## B4DJV9 (cDNA FLJ60607, highly similar to Acyl-protein thioesterase 1), Homo sapiens

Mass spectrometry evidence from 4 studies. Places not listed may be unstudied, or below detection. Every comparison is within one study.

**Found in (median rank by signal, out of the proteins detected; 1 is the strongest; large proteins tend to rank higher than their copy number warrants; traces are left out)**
- T2 cells — rank 1300 of 4700 (1 study)
- craniopharyngioma — rank 1900 of 5300 (1 study)
- coronary artery smooth muscle cells — rank 1700 of 3700 (2 studies, 1400 to 2000)